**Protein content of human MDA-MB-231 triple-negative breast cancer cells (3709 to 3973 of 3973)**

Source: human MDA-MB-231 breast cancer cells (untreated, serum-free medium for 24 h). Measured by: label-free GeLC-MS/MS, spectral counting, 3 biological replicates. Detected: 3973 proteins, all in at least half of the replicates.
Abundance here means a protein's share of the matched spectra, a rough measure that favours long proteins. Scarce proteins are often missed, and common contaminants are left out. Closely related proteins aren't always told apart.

- PYCR3 — 24 ppm
- SLC30A7 — 24 ppm
- MYD88 — 24 ppm
- RBMX2 — 24 ppm
- LYRM7 — 24 ppm
- SMN1 — 24 ppm
- ALG9 — 24 ppm
- FAM120C — 24 ppm
- DBT — 24 ppm
- GTF2B — 24 ppm
- PPFIBP2 — 24 ppm
- TIMP2 — 24 ppm
- YIPF4 — 24 ppm
- COX17 — 24 ppm
- CCNT1 — 24 ppm
- PLEKHA6 — 24 ppm
- SAR1B — 24 ppm
- PSEN1/PSEN2 — 24 ppm
- SPG21 — 24 ppm
- RIOK1 — 24 ppm
- PACSIN3 — 24 ppm
- PIP4P1 — 24 ppm
- PTDSS1 — 24 ppm
- HARS2 — 24 ppm
- RPTOR — 24 ppm
- GATD1 — 24 ppm
- CHMP7 — 24 ppm
- MAGED1 — 24 ppm
- CRTC2 — 24 ppm
- C8orf33 — 24 ppm
- S100A8 — 24 ppm
- CHID1 — 24 ppm
- CEP250 — 24 ppm
- ARMCX3 — 24 ppm
- CCDC134 — 24 ppm
- PLCD1 — 24 ppm
- XPO6 — 24 ppm
- TSC1 — 24 ppm
- NAA30 — 24 ppm
- NOL7 — 24 ppm
- CTSL/CTSK — 24 ppm
- ASS1 — 24 ppm
- ADGRF5 — 24 ppm
- HELZ — 24 ppm
- NEXN — 24 ppm
- DENND4C — 24 ppm
- GPATCH1 — 24 ppm
- APBB1IP — 24 ppm
- BPNT2 — 24 ppm
- CACTIN — 24 ppm
- CCDC12 — 24 ppm
- ERI3 — 24 ppm
- GPN1 — 24 ppm
- GINS4 — 24 ppm
- MRPL35 — 24 ppm
- GHITM — 24 ppm
- ERCC5 — 24 ppm
- NRM — 24 ppm
- VPS26B — 24 ppm
- RASA3 — 24 ppm
- PHF1 — 23 ppm, seen in 2 of 3
- RALGPS2 — 23 ppm, seen in 2 of 3
- CNNM3 — 23 ppm, seen in 2 of 3
- SMAD4 — 23 ppm, seen in 2 of 3
- EIPR1 — 23 ppm, seen in 2 of 3
- TMEM109 — 23 ppm, seen in 2 of 3
- GAK — 23 ppm, seen in 2 of 3
- THNSL1 — 23 ppm, seen in 2 of 3
- POLR2C — 23 ppm, seen in 2 of 3
- DHRS1 — 23 ppm, seen in 2 of 3
- SYNJ2BP — 23 ppm, seen in 2 of 3
- PIKFYVE — 23 ppm, seen in 2 of 3
- USP25 — 23 ppm, seen in 2 of 3
- S100A2 — 23 ppm, seen in 2 of 3
- PTPRA — 23 ppm, seen in 2 of 3
- GPX4 — 23 ppm, seen in 2 of 3
- TRAPPC12 — 23 ppm, seen in 2 of 3
- ENSA — 23 ppm, seen in 2 of 3
- DPYD — 23 ppm, seen in 2 of 3
- KIF3A — 23 ppm
- POLR2L — 23 ppm
- GABARAP — 23 ppm
- RAB3D — 23 ppm
- DENND6A — 23 ppm
- REPIN1 — 23 ppm
- URI1 — 23 ppm
- MED20 — 23 ppm
- DECR2 — 23 ppm
- RNF7 — 23 ppm
- C14orf119 — 23 ppm
- PRPF38B — 23 ppm
- HAUS6 — 23 ppm
- AIFM2 — 23 ppm
- ZMIZ2 — 23 ppm
- PATJ — 23 ppm
- ACYP1 — 23 ppm
- PPAN — 23 ppm
- MRPL54 — 23 ppm
- PDZD8 — 23 ppm
- ATG7 — 23 ppm
- FRMD6 — 23 ppm
- SLC38A1 — 23 ppm
- LPIN1 — 23 ppm
- RAI1 — 23 ppm
- CD320 — 23 ppm
- BAIAP2L1 — 23 ppm
- IER3IP1 — 23 ppm
- MRPL55 — 23 ppm
- ERI1 — 23 ppm
- EDC3 — 23 ppm
- EMC10 — 23 ppm
- NAA40 — 23 ppm
- YIF1B — 23 ppm
- LXN — 23 ppm
- SORBS2 — 23 ppm
- GPHN — 23 ppm
- KCNAB2/KCNAB1 — 23 ppm
- SELENOF — 23 ppm
- GUF1 — 23 ppm
- UBE3B — 23 ppm
- NAA20 — 23 ppm
- RLIG1 — 23 ppm
- DNAJC5 — 23 ppm
- MPG — 23 ppm
- PHKB — 23 ppm
- GALC — 23 ppm
- FNBP4 — 23 ppm
- SUPT4H1 — 23 ppm
- MBD2 — 23 ppm
- MAPK9/MAPK10 — 23 ppm
- MMGT1 — 23 ppm
- RPE/RPEL1 — 23 ppm
- CLNS1A — 23 ppm
- ZNF428 — 23 ppm
- OS9 — 23 ppm
- USP4 — 23 ppm
- SPATA20 — 23 ppm
- FHIT — 23 ppm
- HID1 — 23 ppm
- FKBP7 — 23 ppm
- MEN1 — 23 ppm
- SIPA1L1 — 23 ppm
- BCL2L13 — 23 ppm
- NDUFB1 — 23 ppm
- COX7A2L — 23 ppm
- ECD — 23 ppm
- DBR1 — 23 ppm
- CLCC1 — 23 ppm, seen in 2 of 3
- FTO — 23 ppm, seen in 2 of 3
- MYL9 — 23 ppm, seen in 2 of 3
- KTI12 — 23 ppm, seen in 2 of 3
- LSM8 — 23 ppm, seen in 2 of 3
- DIMT1 — 23 ppm, seen in 2 of 3
- ZNF706 — 23 ppm, seen in 2 of 3
- ATP5F1EP2/ATP5F1E — 23 ppm, seen in 2 of 3
- HOOK1 — 23 ppm, seen in 2 of 3
- DPP8 — 23 ppm, seen in 2 of 3
- PXK — 23 ppm, seen in 2 of 3
- FOXK2 — 23 ppm, seen in 2 of 3
- AKAP8 — 23 ppm, seen in 2 of 3
- KDM5C/KDM5D — 23 ppm, seen in 2 of 3
- PRPF38A — 23 ppm, seen in 2 of 3
- SEC11A — 23 ppm, seen in 2 of 3
- MEAF6 — 23 ppm, seen in 2 of 3
- CKS1B — 23 ppm, seen in 2 of 3
- TRPT1 — 23 ppm, seen in 2 of 3
- ASAH1 — 23 ppm, seen in 2 of 3
- GTF2H1 — 22 ppm, seen in 2 of 3
- ZBTB7A — 22 ppm, seen in 2 of 3
- RIOK2 — 22 ppm, seen in 2 of 3
- GPAT3 — 22 ppm, seen in 2 of 3
- TNFAIP2 — 22 ppm, seen in 2 of 3
- ATP6AP1 — 22 ppm, seen in 2 of 3
- GNL3L — 22 ppm, seen in 2 of 3
- DNAJC1 — 22 ppm, seen in 2 of 3
- GIT2 — 22 ppm, seen in 2 of 3
- EEF2K — 22 ppm, seen in 2 of 3
- RELB — 22 ppm, seen in 2 of 3
- MTMR12 — 22 ppm, seen in 2 of 3
- CST4 — 22 ppm, seen in 2 of 3
- TLE5 — 22 ppm, seen in 2 of 3
- PRIM2 — 22 ppm, seen in 2 of 3
- MID1IP1 — 22 ppm, seen in 2 of 3
- RABGEF1 — 22 ppm, seen in 2 of 3
- UQCRH/UQCRHL — 22 ppm, seen in 2 of 3
- CEMIP — 22 ppm, seen in 2 of 3
- PLPBP — 22 ppm, seen in 2 of 3
- WDR46 — 22 ppm, seen in 2 of 3
- PTPN2 — 22 ppm, seen in 2 of 3
- MIEN1 — 22 ppm, seen in 2 of 3
- TDP1 — 22 ppm, seen in 2 of 3
- BLTP3B — 22 ppm, seen in 2 of 3
- FPGS — 19 ppm, seen in 2 of 3
- FZD6 — 19 ppm, seen in 2 of 3
- PLEKHA2 — 19 ppm, seen in 2 of 3
- PLD1 — 19 ppm, seen in 2 of 3
- VMA12 — 19 ppm, seen in 2 of 3
- DNAJB4 — 19 ppm, seen in 2 of 3
- JAG1/JAG2 — 19 ppm, seen in 2 of 3
- NMT2 — 19 ppm, seen in 2 of 3
- BBX — 19 ppm, seen in 2 of 3
- OCLN — 19 ppm, seen in 2 of 3
- FIBP — 19 ppm, seen in 2 of 3
- WDR55 — 19 ppm, seen in 2 of 3
- MTFP1 — 19 ppm, seen in 2 of 3
- URB2 — 19 ppm, seen in 2 of 3
- LYN — 19 ppm, seen in 2 of 3
- BUB1B — 19 ppm, seen in 2 of 3
- RMDN3 — 19 ppm, seen in 2 of 3
- TGFBR3 — 19 ppm, seen in 2 of 3
- NECAP1 — 19 ppm, seen in 2 of 3
- RBM22 — 19 ppm, seen in 2 of 3
- NPEPL1 — 19 ppm, seen in 2 of 3
- GIT1 — 19 ppm, seen in 2 of 3
- STRBP — 19 ppm, seen in 2 of 3
- PHC2 — 19 ppm, seen in 2 of 3
- AMPH — 18 ppm, seen in 2 of 3
- GTF3C2 — 18 ppm, seen in 2 of 3
- SMG8 — 18 ppm, seen in 2 of 3
- BLOC1S4 — 18 ppm, seen in 2 of 3
- RAB31 — 18 ppm, seen in 2 of 3
- UBE2D1/UBE2D4 — 18 ppm, seen in 2 of 3
- SMARCAL1 — 18 ppm, seen in 2 of 3
- HPS6 — 18 ppm, seen in 2 of 3
- NISCH — 18 ppm, seen in 2 of 3
- CHMP1B — 18 ppm, seen in 2 of 3
- HECTD3 — 18 ppm, seen in 2 of 3
- ELP6 — 18 ppm, seen in 2 of 3
- YEATS4 — 18 ppm, seen in 2 of 3
- CHD1L — 18 ppm, seen in 2 of 3
- DDX20 — 18 ppm, seen in 2 of 3
- MAP3K4 — 18 ppm, seen in 2 of 3
- BUD23 — 18 ppm, seen in 2 of 3
- ARL2BP — 18 ppm, seen in 2 of 3
- STX16 — 18 ppm, seen in 2 of 3
- ZZEF1 — 18 ppm, seen in 2 of 3
- FAM177A1 — 18 ppm, seen in 2 of 3
- ADO — 18 ppm, seen in 2 of 3
- BMP2K — 18 ppm, seen in 2 of 3
- KDM5A — 18 ppm, seen in 2 of 3
- SH3BP4 — 18 ppm, seen in 2 of 3
- GPD1L/GPD1 — 18 ppm, seen in 2 of 3
- DAPK3 — 18 ppm, seen in 2 of 3
- CCND3 — 18 ppm, seen in 2 of 3
- DCAF16 — 18 ppm, seen in 2 of 3
- CNOT8 — 18 ppm, seen in 2 of 3
- PSMC3IP — 18 ppm, seen in 2 of 3
- SLC44A2 — 18 ppm, seen in 2 of 3
- GLIPR1 — 18 ppm, seen in 2 of 3
- ARFIP2 — 18 ppm, seen in 2 of 3
- SLC29A1 — 18 ppm, seen in 2 of 3
- DCP1A — 18 ppm, seen in 2 of 3
- ZMYM3 — 18 ppm, seen in 2 of 3
- SP1 — 18 ppm, seen in 2 of 3
- PREB — 18 ppm, seen in 2 of 3
- RDH14 — 18 ppm, seen in 2 of 3
- SPTY2D1 — 18 ppm, seen in 2 of 3
- IRF3 — 18 ppm, seen in 2 of 3
- ABLIM1 — 18 ppm, seen in 2 of 3
- PDE6D — 18 ppm, seen in 2 of 3
- DHX35 — 18 ppm, seen in 2 of 3
- RNASEH2C — 18 ppm, seen in 2 of 3
- MICU2 — 18 ppm, seen in 2 of 3
- NT5DC2 — 18 ppm, seen in 2 of 3
- HIF1AN — 18 ppm, seen in 2 of 3